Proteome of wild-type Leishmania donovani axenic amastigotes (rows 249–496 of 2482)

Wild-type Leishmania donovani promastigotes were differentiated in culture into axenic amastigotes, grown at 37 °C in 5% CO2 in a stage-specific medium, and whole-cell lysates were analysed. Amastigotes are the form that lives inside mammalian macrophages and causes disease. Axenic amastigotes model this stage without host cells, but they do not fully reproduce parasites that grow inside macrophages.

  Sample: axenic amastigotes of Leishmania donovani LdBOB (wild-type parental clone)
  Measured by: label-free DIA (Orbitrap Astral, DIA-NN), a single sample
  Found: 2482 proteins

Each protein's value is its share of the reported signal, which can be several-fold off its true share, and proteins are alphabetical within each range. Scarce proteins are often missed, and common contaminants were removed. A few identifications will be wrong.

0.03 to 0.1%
symbol	protein name
AAH	Adenine aminohydrolase
CGC20_0085	60S ribosomal protein L36, Putative
CGC20_0095	60S ribosomal protein L5, putative
CGC20_0175	Dynein-associated roadblock protein-like protein
CGC20_0400	Short chain dehydrogenase family protein
CGC20_0405	Short chain dehydrogenase family protein
CGC20_0765	Probable eukaryotic initiation factor 4A
CGC20_10640	Ribulose-phosphate 3-epimerase
CGC20_1155	40S ribosomal protein S9, putative
CGC20_11840	Triosephosphate isomerase
CGC20_12000	Translation factor sui1, putative
CGC20_12215	Succinate dehydrogenase [ubiquinone] flavoprotein subunit, mitochondrial
CGC20_12645	Malate dehydrogenase
CGC20_12825	Acetyl-CoA dehydrogenase C-terminal like family protein
CGC20_12865	Vacuolar proton pump subunit B
CGC20_13130	Double-stranded DNA-binding domain containing protein, putative
CGC20_13495	Electron transfer flavoprotein subunit alpha
CGC20_14800	T-complex protein 1 subunit eta
CGC20_14810	Proteasome subunit beta
CGC20_14830	60S ribosomal protein L23, putative
CGC20_14885	Gim5A protein, putative
CGC20_15000	Replication factor A protein 3 family protein
CGC20_15095	Cys/Met metabolism PLP-dependent enzyme family protein
CGC20_15345	galactokinase
CGC20_15980	60S ribosomal protein L9, putative
CGC20_16445	NADH-cytochrome b5 reductase, putative
CGC20_16635	Acetyltransferase (GNAT) family protein
CGC20_18380	Alcohol dehydrogenase GroES-like domain family protein
CGC20_18480	Hypothetical_protein_conserved
CGC20_18540	Hypothetical_protein_conserved
CGC20_18615	Protein disulfide-isomerase
CGC20_19240	Kinetoplast-associated protein, putative
CGC20_20290	Peptidyl-prolyl cis-trans isomerase
CGC20_2110	Transcription factor Pcc1 family protein
CGC20_21265	Alba family protein
CGC20_21380	Centrin, putative
CGC20_21875	Proteasome subunit alpha type
CGC20_21900	ATP synthase subunit gamma, mitochondrial
CGC20_2215	Enoyl-[acyl-carrier-protein] reductase, putative
CGC20_22445	Methionine aminopeptidase 2
CGC20_22540	Metallo-beta-lactamase family protein
CGC20_23225	Small ubiquitin protein, putative
CGC20_2335	40S ribosomal protein S25
CGC20_23695	Cytochrome c oxidase subunit IV
CGC20_23915	Glyoxalase II, putative
CGC20_24650	RNA binding protein, putative
CGC20_24780	non-specific serine/threonine protein kinase
CGC20_25145	40S ribosomal protein S15A, putative
CGC20_25535	Ribosomal protein L1a, putative
CGC20_26220	Succinate--CoA ligase
CGC20_26380	3-oxo-5-alpha-steroid 4-dehydrogenase family protein
CGC20_27175	Electron transfer flavoprotein subunit beta
CGC20_28410	Bromodomain factor 2 protein, putative
CGC20_29060	Proteasome subunit beta
CGC20_29095	Hypothetical_protein_conserved
CGC20_29900	Hypothetical_protein_conserved
CGC20_30030	Lysine--tRNA ligase
CGC20_30630	serine--tRNA ligase
CGC20_31430	Calpain-like cysteine peptidase, putative
CGC20_32200	Obg-like ATPase 1
CGC20_32470	phosphoenolpyruvate carboxykinase (ATP)
CGC20_33865	T-complex protein 1 subunit epsilon
CGC20_34505	CS domain family protein
CGC20_34900	Leucine Rich repeats (2 copies) family protein
CGC20_34915	Serine/threonine-protein phosphatase
CGC20_35685	Nuclear transport factor 2
CGC20_35705	Hypothetical_protein_conserved
CGC20_36000	Nucleolar protein 56
CGC20_36570	Eukaryotic translation initiation factor eIF2A family protein
CGC20_37120	Voltage-dependent anion-selective channel, putative
CGC20_38675	Hypothetical_protein_conserved
CGC20_38830	HIT domain family protein
CGC20_4030	Amino acid permease, putative
CGC20_4925	Glutathione peroxidase
CGC20_4945	40S ribosomal protein S16, putative
CGC20_5105	Heat shock 70-related protein 1, mitochondrial, putative
CGC20_5300	Cytochrome c oxidase subunit V, putative
CGC20_5605	60S ribosomal protein L35, putative
CGC20_6000	ATP synthase subunit C family protein
CGC20_6465	Small glutamine-rich tetratricopeptide repeat protein, putative
CGC20_9220	ADP/ATP translocase
CGC21_11630	H(+)-exporting diphosphatase
CGC21_12120	Calpain cysteine protease family protein
CGC21_12645	CAP-Gly domain/CRAL/TRIO domain containing protein, putative
CGC21_13525	Glyceraldehyde-3-phosphate dehydrogenase
CGC21_18815	Dynein axonemal assembly factor 10
CGC21_19235	malate dehydrogenase
CGC21_19535	Clathrin light chain
CGC21_20705	COP9 signalosome, subunit CSN8 family protein
CGC21_20930	Cystathionine beta-lyase
CGC21_22020	LSM domain-containing protein
CGC21_22635	Glycosomal membrane protein, putative
CGC21_23030	Glucosamine 6-phosphate N-acetyltransferase
CGC21_2310	Uncharacterized protein
CGC21_23210	DUF1861 family protein
CGC21_23220	Uncharacterized protein
CGC21_23370	Nucleoside phosphorylase-like protein
CGC21_24535	WD domain, G-beta repeat family protein
CGC21_24730	Cytochrome c family protein
CGC21_2495	Uncharacterized protein
CGC21_25085	Orotidine 5'-phosphate decarboxylase
CGC21_25095	Dihydroorotate dehydrogenase (fumarate)
CGC21_25425	Malate dehydrogenase
CGC21_25940	Calponin-homology (CH) domain-containing protein
CGC21_26285	Thioredoxin family protein
CGC21_27035	H(+)-transporting two-sector ATPase
CGC21_27975	Guanine deaminase
CGC21_28935	Inosine-adenosine-guanosine-nucleoside hydrolase, putative
CGC21_28980	CHORD, putative
CGC21_29510	CTP synthase
CGC21_29725	Phosphoglycerate kinase
CGC21_29805	Cytochrome b-domain protein, putative
CGC21_30490	Intraflagellar transport protein 43 family protein
CGC21_30865	Translation initiation factor eIF2B subunit delta
CGC21_31255	Ribokinase
CGC21_33155	HMG box domain-containing protein
CGC21_33425	leucine--tRNA ligase
CGC21_34055	ABC transporter family protein
CGC21_34560	Microtubule-binding protein MIP-T3 family protein
CGC21_35240	Amastin surface glycofamily protein
CGC21_35415	pyridoxal kinase
CGC21_36200	Glyceraldehyde-3-phosphate dehydrogenase
CGC21_36360	UV excision repair protein RAD23
CGC21_37925	Aminotransferase class I and II family protein
CGC21_38650	Dienelactone hydrolase family protein
CGC21_4065	Kinesin-like protein
CGC21_4115	META domain containing protein, putative
CGC21_4500	AhpC/TSA family/Thioredoxin-like, putative
CGC21_4550	CCHC-type domain-containing protein
CGC21_5345	Dehydrogenase E1 component family protein
CGC21_5785	Enoyl-CoA hydratase/isomerase family protein
CGC21_6035	Aldose 1-epimerase family protein
CGC21_6065	Protein kinase domain family protein
CGC21_6120	Rhodanese-like domain containing protein, putative
CGC21_7535	Polyadenylate-binding protein
CGC21_8470	Protein phosphatase 2C family protein
CGC21_8620	CorA-like Mg2+ transporter family protein
CGC21_9875	Uncharacterized protein
fh	fumarate hydratase
hgprt	Hypoxanthine phosphoribosyltransferase
LDBPK_010480	Uncharacterized protein
LDBPK_030590	Kinase-like protein
LDBPK_030880	Peter pan protein, putative
LDBPK_040100	Uncharacterized protein
LDBPK_040120	Uncharacterized protein
LDBPK_041000	Uncharacterized protein
LDBPK_041170	fructose-bisphosphatase
LDBPK_050140	RNA helicase
LDBPK_050380	Microtubule-associated protein, putative
LDBPK_070440	HECT-type E3 ubiquitin transferase
LDBPK_070550	60S ribosomal protein L7a
LDBPK_071180	Peptidyl-prolyl cis-trans isomerase
LDBPK_090450	Protein kinase, putative
LDBPK_090770	Cleavage and polyadenylation specificity factor 30 kDa subunit, putative
LDBPK_091130	Eukaryotic translation initiation factor 2 subunit, putative
LDBPK_100790	Hypothetical_protein_conserved
LDBPK_100890	Adenosine/AMP deaminase family protein
LDBPK_100940	peptidylprolyl isomerase
LDBPK_110380	DUF2779 domain-containing protein
LDBPK_111000	Pyruvate, phosphate dikinase
LDBPK_130790	Uncharacterized protein
LDBPK_131330	Centromere protein J C-terminal domain-containing protein
LDBPK_140100	Calponin-homology (CH) domain-containing protein
LDBPK_140460	Nuclear migration protein nudC
LDBPK_140860	Hypothetical_protein_conserved
LDBPK_151090	SKIP/SNW_domain_containing_protein_putative/Pfam: PF02731
LDBPK_151430	Nucleolar RNA binding protein, putative
LDBPK_161500	Hypothetical_protein_conserved
LDBPK_161570	Kinesin, putative
LDBPK_170410	Cytidine deaminase-like protein
LDBPK_170460	Uncharacterized protein
LDBPK_181350	Heat shock protein 110, putative
LDBPK_190150	Aminopeptidase, putative
LDBPK_191140	RING-type domain-containing protein
LDBPK_191150	Uncharacterized protein
LDBPK_200900	Transcription elongation factor 1 domain-containing protein
LDBPK_200980	Acireductone dioxygenase
LDBPK_210610	Dihydrolipoamide acetyltransferaselike protein
LDBPK_211610	Hypothetical_protein_conserved
LDBPK_220020	BAG domain-containing protein
LDBPK_220470	Acetyltransferase (GNAT) domain/Acetyltransferase (GNAT) family, putative
LDBPK_220880	snRNP core protein D1
LDBPK_220940	Metallo-beta-lactamase domain-containing protein
LDBPK_221110	Ribonucleoside-diphosphate reductase small chain, putative
LDBPK_221310	I/6 autoantigen-like protein
LDBPK_230380	V-type proton ATPase subunit G
LDBPK_231180	Uncharacterized protein
LDBPK_241840	Inhibitor of cysteine peptidase
LDBPK_241860	RNA binding protein, putative
LDBPK_250130	Elongation factor, putative
LDBPK_250510	RNA-binding protein, putative, UPB1
LDBPK_250680	Epsin, putative
LDBPK_251120	Hypothetical_protein_conserved
LDBPK_251900	Uncharacterized protein
LDBPK_251920	Not1 N-terminal domain, CCR4-Not complex component family protein
LDBPK_260160	60S ribosomal protein L7, putative
LDBPK_261950	Mitotubule-associated protein Gb4, putative
LDBPK_271890	Small nuclear ribonucleoprotein protein, putative
LDBPK_272020	RNA-binding protein, putative
LDBPK_281940	Replication protein A subunit
LDBPK_282790	Leucine-rich repeat protein, putative
LDBPK_290330	TPR_repeat/Tetratricopeptide_repeat_putative/Pfam:PF13414/Pfam:PF00515/Pfam:PF13371
LDBPK_291360	ATP-dependent Clp protease subunit, heat shock protein 100 (HSP100), putative
LDBPK_291700	UBA domain-containing protein
LDBPK_292570	60S ribosomal protein L13, putative
LDBPK_300170	2-hydroxy-3-oxopropionate reductase, putative
LDBPK_301290	Zinc finger, C3HC4 type (RING finger) containing protein, putative
LDBPK_301550	Phosphopantothenoylcysteine decarboxylase, putative
LDBPK_303130	RNA-binding protein 42 (RNA-binding motif protein 42)
LDBPK_303210	Meiosis-specific nuclear structural protein 1
LDBPK_310200	Nucleolar protein, putative
LDBPK_313160	Hypothetical_protein_conserved
LDBPK_313240	200 kDa antigen p200
LDBPK_320240	Dynein light chain
LDBPK_321570	ATP-dependent zinc metallopeptidase, putative
LDBPK_330770	60S ribosomal protein L6, putative
LDBPK_330960	40S ribosomal protein S3
LDBPK_331460	Uncharacterized protein
LDBPK_331730	Peptidyl-prolyl cis-trans isomerase
LDBPK_332520	Heat shock protein, putative
LDBPK_332680	Isocitrate dehydrogenase
LDBPK_333050	Uncharacterized protein
LDBPK_333170	Uncharacterized protein
LDBPK_333400	Uncharacterized protein
LDBPK_340480	Uncharacterized protein
LDBPK_342430	Acyl-CoA binding protein, putative
LDBPK_343140	D-Tyr-tRNA(Tyr) deacylase, putative
LDBPK_344120	H/ACA ribonucleoprotein complex subunit
LDBPK_351490	Arginase
LDBPK_352330	Uncharacterized protein
LDBPK_353330	60S ribosomal subunit protein L31, putative
LDBPK_353930	Calmodulin-like protein
LDBPK_354450	LisH domain-containing protein
LDBPK_354870	BRCA1 C Terminus (BRCT) domain containing protein, putative
LDBPK_360140	PUB domain containing protein, putative
LDBPK_360370	Nucleolar protein 10
LDBPK_360780	Mitogen-activated protein kinase
LDBPK_360990	40S ribosomal protein S18, putative
LDBPK_361490	Translation elongation factor 1-beta, putative
LDBPK_362210	UDENN domain-containing protein
LDBPK_362790	Dihydrolipoamide acetyltransferase component of pyruvate dehydrogenase complex
LDBPK_362980	Phytochelatin synthase, putative
LDBPK_363280	Peptidyl-prolyl cis-trans isomerase
LDBPK_364680	Uncharacterized protein
LDBPK_364940	WD domain, G-beta repeat, putative
LDBPK_366770	Histidine secretory acid phosphatase, putative
LdIsd	ISC-biogenesis cysteine desulfurase interacting protein
Sec13	Sec13